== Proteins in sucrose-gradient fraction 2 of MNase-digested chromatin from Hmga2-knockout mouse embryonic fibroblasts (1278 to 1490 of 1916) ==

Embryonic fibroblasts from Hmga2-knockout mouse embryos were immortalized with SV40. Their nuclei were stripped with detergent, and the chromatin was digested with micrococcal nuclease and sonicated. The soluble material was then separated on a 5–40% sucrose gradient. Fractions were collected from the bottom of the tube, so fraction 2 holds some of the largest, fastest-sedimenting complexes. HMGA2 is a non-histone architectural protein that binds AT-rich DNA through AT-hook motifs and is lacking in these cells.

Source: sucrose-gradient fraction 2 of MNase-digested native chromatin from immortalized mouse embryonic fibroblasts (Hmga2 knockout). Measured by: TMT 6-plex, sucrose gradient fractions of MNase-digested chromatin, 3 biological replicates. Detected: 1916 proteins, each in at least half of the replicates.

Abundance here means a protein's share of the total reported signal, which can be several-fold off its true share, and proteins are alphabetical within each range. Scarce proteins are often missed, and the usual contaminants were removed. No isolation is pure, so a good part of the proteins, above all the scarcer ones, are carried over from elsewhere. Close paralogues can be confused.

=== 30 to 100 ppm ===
Gene	Accession	Description	Annotated in
Abcc1	O35379	Multidrug resistance-associated protein 1	cell membrane and basolateral cell membrane
Abcf2	Q99LE6	ATP-binding cassette sub-family F member 2	
Aco2	Q99KI0	Aconitate hydratase, mitochondrial	mitochondrion
Actn1	Q7TPR4	Alpha-actinin-1	cytoplasm and cytoskeleton
Afdn	Q9QZQ1	Afadin	cell junction and adherens junction
Ahctf1	Q8CJF7	Protein ELYS	chromosome and centromere
Anapc16	Q9CPV2	Anaphase-promoting complex subunit 16	cytoplasm and nucleus
Anapc2	Q8BZQ7	Anaphase-promoting complex subunit 2	
Ap2s1	P62743	AP-2 complex subunit sigma	cell membrane and membrane
Arcn1	Q5XJY5	Coatomer subunit delta	cytoplasm and Golgi
Armc10	Q9D0L7	Armadillo repeat-containing protein 10	endoplasmic reticulum and mitochondrion
Armc8	Q9DBR3	Armadillo repeat-containing protein 8	nucleus and cytoplasm
Atp5if1	O35143	ATPase inhibitor, mitochondrial	mitochondrion
Atp6v0a1	Q9Z1G4	V-type proton ATPase 116 kDa subunit a 1	cytoplasmic vesicle and clathrin-coated vesicle membrane
Atp6v0d1	P51863	V-type proton ATPase subunit d 1	membrane and lysosome
Atxn2	O70305	Ataxin-2	cytoplasm
Bag6	Q9Z1R2	Large proline-rich protein BAG6	cytoplasm and cytosol
Bend3	Q6PAL0	BEN domain-containing protein 3	nucleus and nucleolus
Bicral	Q8CHH5	BRD4-interacting chromatin-remodeling complex-associated protein-like	
Bst2	Q8R2Q8	Bone marrow stromal antigen 2	Golgi and cell membrane
Btaf1	E9QAE3	B-TFIID TATA-box binding protein associated factor 1	
Cad	B2RQC6	Multifunctional protein CAD	cytoplasm and nucleus
Cbll1	Q9JIY2	E3 ubiquitin-protein ligase Hakai	nucleus and nucleoplasm
Ccna2	P51943	Cyclin-A2	nucleus and cytoplasm
Cdc42	P60766	Cell division control protein 42 homolog	cell membrane and midbody
Cdk11b	P24788	Cyclin-dependent kinase 11B	
Celf2	Q9Z0H4	CUGBP Elav-like family member 2	nucleus and cytoplasm
Cggbp1	Q8BHG9	CGG triplet repeat-binding protein 1	nucleus
Chp1	P61022	Calcineurin B homologous protein 1	nucleus and cytoplasm
Cisd2	Q9CQB5	CDGSH iron-sulfur domain-containing protein 2	endoplasmic reticulum and mitochondrion
Ciz1	Q70KX6	Cip1-interacting zinc-finger protein	
Cnot1	Q6ZQ08	CCR4-NOT transcription complex subunit 1	cytoplasm and p-body
Cnpy2	Q9QXT0	Protein canopy homolog 2	endoplasmic reticulum
Col18a1	P39061	Collagen alpha-1(XVIII) chain	secreted and extracellular space
Col3a1	P08121	Collagen alpha-1(III) chain	secreted and extracellular space
Comt	O88587	Catechol O-methyltransferase	cytoplasm and cell membrane
Copb1	Q9JIF7	Coatomer subunit beta	cytoplasm and Golgi
Cops5	O35864	COP9 signalosome complex subunit 5	cytoplasm and cytosol
Cops7a	Q9CZ04	COP9 signalosome complex subunit 7a	cytoplasm and nucleus
Coro1b	Q9WUM3	Coronin-1B	cytoplasm and cytoskeleton
Cox5b	P19536	Cytochrome c oxidase subunit 5B, mitochondrial	mitochondrion
Cox6c	Q9CPQ1	Cytochrome c oxidase subunit 6C	mitochondrion
Creb1	Q01147	Cyclic AMP-responsive element-binding protein 1	nucleus
Csrp2	P97314	Cysteine and glycine-rich protein 2	nucleus
Ctbp1	O88712	C-terminal-binding protein 1	cytoplasm and nucleus
Cux1	P53564	Homeobox protein cut-like 1	nucleus
Cwc15	Q9JHS9	Spliceosome-associated protein CWC15 homolog	nucleus
Cyc1	Q9D0M3	Cytochrome c1, heme protein, mitochondrial	mitochondrion
Ddx20	Q9JJY4	Probable ATP-dependent RNA helicase DDX20	cytoplasm and nucleus
Ddx3y	Q62095	ATP-dependent RNA helicase DDX3Y	cytoplasm and nucleus
Ddx50	Q99MJ9	ATP-dependent RNA helicase DDX50	nucleus and nucleolus
Ddx56	Q9D0R4	Probable ATP-dependent RNA helicase DDX56	nucleus and nucleolus
Degs1	O09005	Sphingolipid delta(4)-desaturase DES1	mitochondrion and endoplasmic reticulum
Dnajb11	Q99KV1	DnaJ homolog subfamily B member 11	endoplasmic reticulum
Dpysl3	Q62188	Dihydropyrimidinase-related protein 3	cytoplasm and cell projection
Eif6	O55135	Eukaryotic translation initiation factor 6	cytoplasm and nucleus
Ergic1	Q9DC16	Endoplasmic reticulum-Golgi intermediate compartment protein 1	endoplasmic reticulum and Golgi
Erp44	Q9D1Q6	Endoplasmic reticulum resident protein 44	endoplasmic reticulum
Fads1	Q920L1	Acyl-CoA (8-3)-desaturase	endoplasmic reticulum and mitochondrion
Fads3	Q9JJE7	Fatty acid desaturase 3	endoplasmic reticulum
Fam162a	Q9D6U8	Protein FAM162A	mitochondrion
Fam3c	Q91VU0	Protein FAM3C	secreted and cytoplasmic vesicle
Fhl1	P97447	Four and a half LIM domains protein 1	cytoplasm and nucleus
Fkbp8	O35465	Peptidyl-prolyl cis-trans isomerase FKBP8	mitochondrion
Flii	Q9JJ28	Protein flightless-1 homolog	nucleus and cytoplasm
Fmn1	Q05860	Formin-1	nucleus and cytoplasm
Gabarap/Gabarapl1	Q9DCD6	Gamma-aminobutyric acid receptor-associated protein	cytoplasmic vesicle and autophagosome membrane
Gba1	P17439	Lysosomal acid glucosylceramidase	lysosome
Gemin5	Q8BX17	Gem-associated protein 5	nucleus and nucleoplasm
Git1	Q68FF6	ARF GTPase-activating protein GIT1	cytoplasm and presynapse
Gna11	P21278	Guanine nucleotide-binding protein subunit alpha-11	cell membrane and cytoplasm
Gosr1	O88630	Golgi SNAP receptor complex member 1	Golgi
Gpc4	P51655	Glypican-4	cell membrane and secreted
Gprc5a	Q8BHL4	Retinoic acid-induced protein 3	cell membrane
Gtf2b	P62915	Transcription initiation factor IIB	nucleus and chromosome
Gtf2f2	Q8R0A0	General transcription factor IIF subunit 2	nucleus
Hk1	P17710	Hexokinase-1	mitochondrion and cytoplasm
Ikzf5	Q8BU00	Zinc finger protein Pegasus	nucleus
Ing1	Q9QXV3	Inhibitor of growth protein 1	nucleus
Ing2	Q9ESK4	Inhibitor of growth protein 2	nucleus
Inip	Q3TXT3	SOSS complex subunit C	nucleus
Ints2	Q80UK8	Integrator complex subunit 2	nucleus and cytoplasm
Ints4	Q8CIM8	Integrator complex subunit 4	nucleus and cytoplasm
Ipo5	Q8BKC5	Importin-5	cytoplasm and nucleus
Isg20l2	Q3U1G5	Interferon-stimulated 20 kDa exonuclease-like 2	nucleus and nucleolus
Itga5	P11688	Integrin alpha-5	cell membrane and cell junction
Kdm6a	O70546	Lysine-specific demethylase 6A	nucleus
Kmt2d	Q6PDK2	Histone-lysine N-methyltransferase 2D	nucleus
Ldha	P06151	L-lactate dehydrogenase A chain	cytoplasm
Leo1	Q5XJE5	RNA polymerase-associated protein LEO1	nucleus
Letm1	Q9Z2I0	Mitochondrial proton/calcium exchanger protein	mitochondrion
Lima1	Q9ERG0	LIM domain and actin-binding protein 1	cytoplasm and cell junction
Lmf2	Q8C3X8	Lipase maturation factor 2	endoplasmic reticulum
Lnpep	Q8C129	Leucyl-cystinyl aminopeptidase	cell membrane and endomembrane system
Lnpk	Q7TQ95	Endoplasmic reticulum junction formation protein lunapark	endoplasmic reticulum
Lonp1	Q8CGK3	Lon protease homolog, mitochondrial	mitochondrion
Lrch3	Q8BVU0	DISP complex protein LRCH3	cytoplasm
Lrpap1	P55302	Alpha-2-macroglobulin receptor-associated protein	rough endoplasmic reticulum lumen and endoplasmic reticulum
Map1lc3b	Q9CQV6	Microtubule-associated protein 1 light chain 3 beta	cytoplasmic vesicle and autophagosome membrane
Mcfd2	Q8K5B2	Multiple coagulation factor deficiency protein 2 homolog	endoplasmic reticulum and Golgi
Med15	Q924H2	Mediator of RNA polymerase II transcription subunit 15	cytoplasm and nucleus
Med20	Q9R0X0	Mediator of RNA polymerase II transcription subunit 20	nucleus
Med30	Q9CQI9	Mediator of RNA polymerase II transcription subunit 30	nucleus
Morf4l2	Q9R0Q4	Mortality factor 4-like protein 2	nucleus
Msln	Q61468	Mesothelin	cell membrane and Golgi
Ncam1	P13595	Neural cell adhesion molecule 1	cell membrane
Ndufaf2	Q59J78	NADH dehydrogenase [ubiquinone] 1 alpha subcomplex assembly factor 2	mitochondrion
Ndufb10	Q9DCS9	NADH dehydrogenase [ubiquinone] 1 beta subcomplex subunit 10	mitochondrion
Ndufs1	Q91VD9	NADH-ubiquinone oxidoreductase 75 kDa subunit, mitochondrial	mitochondrion
Ndufs4	Q9CXZ1	NADH dehydrogenase [ubiquinone] iron-sulfur protein 4, mitochondrial	mitochondrion
Nedd4	P46935	E3 ubiquitin-protein ligase NEDD4	cytoplasm and nucleus
Nes	Q6P5H2	Nestin	
Nid1	P10493	Nidogen-1	secreted and extracellular space
Nid2	O88322	Nidogen-2	secreted and extracellular space
Nol9	Q3TZX8	Polynucleotide 5'-hydroxyl-kinase NOL9	nucleus and nucleolus
Nop16	Q9CPT5	Nucleolar protein 16	nucleus and nucleolus
Nosip	Q9D6T0	Nitric oxide synthase-interacting protein	cytoplasm and nucleus
Nxt1/Nxt2	Q9QZV9	NTF2-related export protein 1	nucleus and cytoplasm
P3h4	Q8K2B0	Endoplasmic reticulum protein SC65	endoplasmic reticulum
Pcca	Q91ZA3	Propionyl-CoA carboxylase alpha chain, mitochondrial	mitochondrion
Pcdhgc3	Q91XX1	Protocadherin gamma-A4	
Pcid2	Q8BFV2	PCI domain-containing protein 2	cytoplasm and nucleus
Pclaf	Q9CQX4	PCNA-associated factor	nucleus and cytoplasm
Pcnt	P48725	Pericentrin	cytoplasm and cytoskeleton
Pdlim5	Q8CI51	PDZ and LIM domain protein 5	postsynaptic density and presynapse
Phf10	Q9D8M7	PHD finger protein 10	nucleus
Plk1	Q07832	Serine/threonine-protein kinase PLK1	nucleus and chromosome
Plxnb2	B2RXS4	Plexin-B2	cell membrane
Poldip3	Q8BG81	Polymerase delta-interacting protein 3	nucleus and cytoplasm
Polr2i	P60898	DNA-directed RNA polymerase II subunit RPB9	nucleus and nucleolus
Polr2k	Q63871	DNA-directed RNA polymerases I, II, and III subunit RPABC4	nucleus and nucleolus
Ppil1	Q9D0W5	Peptidyl-prolyl cis-trans isomerase-like 1	nucleus
Ppp1cb	P62141	Serine/threonine-protein phosphatase PP1-beta catalytic subunit	cytoplasm and nucleus
Ppp2ca/Ppp2cb	P63330	Serine/threonine-protein phosphatase 2A catalytic subunit alpha isoform	cytoplasm and nucleus
Prrc2a	Q7TSC1	Protein PRRC2A	cytoplasm and nucleus
Ptbp3	Q8BHD7	Polypyrimidine tract-binding protein 3	
Ptges3	Q9R0Q7	Prostaglandin E synthase 3	cytoplasm
Ptgs2	Q05769	Prostaglandin G/H synthase 2	microsome membrane and endoplasmic reticulum
Ptk7	Q8BKG3	Inactive tyrosine-protein kinase 7	membrane and cell junction
Pwp1	Q99LL5	Periodic tryptophan protein 1 homolog	nucleus and nucleolus
Rae1	Q8C570	mRNA export factor	cytoplasm and nucleus
Rai1	Q61818	Retinoic acid-induced protein 1	cytoplasm and nucleus
Ranbp10	Q6VN19	Ran-binding protein 10	cytoplasm and nucleus
Rap2c/Rap2a/Rap2b	Q8BU31	Ras-related protein Rap-2c	cytoplasm and recycling endosome membrane
Rbm26	Q6NZN0	RNA-binding protein 26	
Rbms2	Q8VC70	RNA-binding motif, single-stranded-interacting protein 2	nucleus
Rbpj	P31266	Recombining binding protein suppressor of hairless	nucleus and cytoplasm
Rdh11	Q9QYF1	Retinol dehydrogenase 11	endoplasmic reticulum
Rfc2	Q9WUK4	Replication factor C subunit 2	nucleus
Rfc3	Q8R323	Replication factor C subunit 3	nucleus
Rhog	P84096	Rho-related GTP-binding protein RhoG	cell membrane
Rif1	Q6PR54	Telomere-associated protein RIF1	nucleus and chromosome
Rpa2	Q62193	Replication protein A 32 kDa subunit	nucleus and pml body
Rpa3	Q9CQ71	Replication protein A 14 kDa subunit	nucleus
Rpl22l1	Q9D7S7	Ribosomal protein eL22-like 1	
Rpp25l	Q99JH1	Ribonuclease P protein subunit p25-like protein	nucleus
Rprd2	Q6NXI6	Regulation of nuclear pre-mRNA domain-containing protein 2	
Rras	P10833	Ras-related protein R-Ras	cell membrane
Rrp36	A0A0R4J045	rRNA biogenesis protein RRP36	
Rrp9	Q91WM3	U3 small nucleolar RNA-interacting protein 2	nucleus and nucleolus
S100a6	P14069	Protein S100-A6	nucleus and cytoplasm
Sacm1l	Q9EP69	Phosphatidylinositol-3-phosphatase SAC1	endoplasmic reticulum and Golgi
Sbds	P70122	Ribosome maturation protein SBDS	cytoplasm and nucleus
Septin3	Q9Z1S5	Neuronal-specific septin-3	cytoplasm and cytoskeleton
Sf3b5	Q923D4	Splicing factor 3B subunit 5	nucleus
Sfxn1	Q99JR1	Sideroflexin-1	mitochondrion
Sh3kbp1	Q8R550	SH3 domain-containing kinase-binding protein 1	cytoplasm and cytoskeleton
Slc2a1	P17809	Solute carrier family 2, facilitated glucose transporter member 1	cell membrane and photoreceptor inner segment
Smad4	P97471	Mothers against decapentaplegic homolog 4	cytoplasm and nucleus
Snx3	O70492	Sorting nexin-3	early endosome and cytoplasmic vesicle
Sub1	P11031	Activated RNA polymerase II transcriptional coactivator p15	nucleus
Taok1	Q5F2E8	Serine/threonine-protein kinase TAO1	cytoplasm
Tbc1d31	Q6NXY1	TBC1 domain family member 31	cytoplasm and cytoskeleton
Tbl3	Q8C4J7	Transducin beta-like protein 3	nucleus and nucleolus
Tcf7l2	Q924A0	Transcription factor 7-like 2	nucleus and pml body
Tdrd3	Q91W18	Tudor domain-containing protein 3	cytoplasm and nucleus
Tfam	P40630	Transcription factor A, mitochondrial	mitochondrion and nucleus
Tia1	P52912	Cytotoxic granule associated RNA binding protein TIA1	nucleus and cytoplasm
Tkt	P40142	Transketolase	
Tmed5	Q9CXE7	Transmembrane emp24 domain-containing protein 5	endoplasmic reticulum and Golgi
Tmem115	Q9WUH1	Transmembrane protein 115	Golgi
Tmx1	Q8VBT0	Thioredoxin-related transmembrane protein 1	endoplasmic reticulum and mitochondrion
Tmx3	Q8BXZ1	Protein disulfide-isomerase TMX3	endoplasmic reticulum
Tnks1bp1	P58871	182 kDa tankyrase-1-binding protein	nucleus and cytoplasm
Tomm20	Q9DCC8	Mitochondrial import receptor subunit TOM20 homolog	mitochondrion
Tomm40	Q9QYA2	Mitochondrial import receptor subunit TOM40 homolog	mitochondrion
Tpm3	P21107	Tropomyosin alpha-3 chain	cytoplasm and cytoskeleton
Trrap	Q80YV3	Transformation/transcription domain-associated protein	nucleus
Tsfm	Q9CZR8	Elongation factor Ts, mitochondrial	mitochondrion
Tubb6	Q922F4	Tubulin beta-6 chain	cytoplasm and cytoskeleton
Txn	P10639	Thioredoxin	nucleus and cytoplasm
Ube2d2/Ube2d3/Ube2d2b	P62838	Ubiquitin-conjugating enzyme E2 D2	
Ube2i	P63280	SUMO-conjugating enzyme UBC9	nucleus and cytoplasm
Ubl5	Q9EPV8	Ubiquitin-like protein 5	cytoplasm and nucleus
Ufd1	P70362	Ubiquitin recognition factor in ER-associated degradation protein 1	nucleus and cytoplasm
Urb1	Q571H0	Nucleolar pre-ribosomal-associated protein 1	nucleus and nucleolus
Utrn	E9Q6R7	Utrophin	
Vcl	Q64727	Vinculin	cell membrane and cell junction
Wdr1	O88342	WD repeat-containing protein 1	cytoplasm and cytoskeleton
Wdr36	Q3TA68	WD repeat domain 36	
Wdr48	Q8BH57	WD repeat-containing protein 48	nucleus and cytoplasm
Wls	Q6DID7	Protein wntless homolog	Golgi and cytoplasmic vesicle membrane
Yipf4	Q8C407	Protein YIPF4	Golgi
Yipf5	Q9EQQ2	Protein YIPF5	Golgi and cytoplasmic vesicle
Ythdc1	E9Q5K9	YTH domain-containing protein 1	nucleus
Ythdf1	P59326	YTH domain-containing family protein 1	cytoplasm and p-body
Ywhag	P61982	14-3-3 protein gamma	cytoplasm and cytosol
Ywhaz	P63101	14-3-3 protein zeta/delta	cytoplasm and melanosome
Zfp9	Q8BIS1	Zinc finger protein 9	
Zmpste24	Q80W54	CAAX prenyl protease 1 homolog	endoplasmic reticulum and nucleus
Znf706	Q9D115	Zinc finger protein 706	cytoplasm and nucleus
Znhit1	Q8R331	Zinc finger HIT domain-containing protein 1	nucleus
Zzz3	Q6KAQ7	ZZ-type zinc finger-containing protein 3	nucleus